Ovgp1 (Oviduct-specific glycoprotein) in Mus musculus

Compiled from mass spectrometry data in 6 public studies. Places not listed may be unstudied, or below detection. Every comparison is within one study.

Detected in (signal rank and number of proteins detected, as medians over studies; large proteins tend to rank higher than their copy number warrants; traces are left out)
- MII oocytes: no. 260 of 5200 (2 studies, 160 to 350)
- late 1-cell embryo: no. 410 of 5200 (2 studies, 290 to 530)
- late 2-cell embryo: no. 580 of 5200 (2 studies, 480 to 680)
- 4-cell embryo: no. 520 of 3600 (2 studies, 470 to 580)
- 8-cell embryo: no. 760 of 3900 (2 studies, 580 to 950)
- blood plasma: no. 830 of 2400 (1 study)
- oocytes and preimplantation embryos: no. 870 of 2600 (1 study)
- 2-cell embryo: no. 810 of 2200 (1 study)
- morula: no. 1400 of 4300 (2 studies, 650 to 2100)
- blastocyst: no. 1700 of 5100 (2 studies, 930 to 2500)
- 1-cell embryo: no. 1300 of 2500 (1 study)
- ovary: no. 2100 of 5900 (1 study)

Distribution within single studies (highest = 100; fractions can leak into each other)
- MII oocytes 100, late 1-cell embryo 54, late 2-cell embryo 22
- MII oocytes 100, 4-cell embryo 75, late 2-cell embryo 70, late 1-cell embryo 65, down to blastocyst 40

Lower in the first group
- late 1-cell embryos of B6D2F1 mice vs metaphase II oocytes of B6D2F1 mice; late 1-cell embryos vs MII oocytes: 1.8x (n=2)
- late 2-cell embryos of B6D2F1 mice vs late 1-cell embryos of B6D2F1 mice; late 2-cell embryos vs late 1-cell embryos: 2.5x (n=2)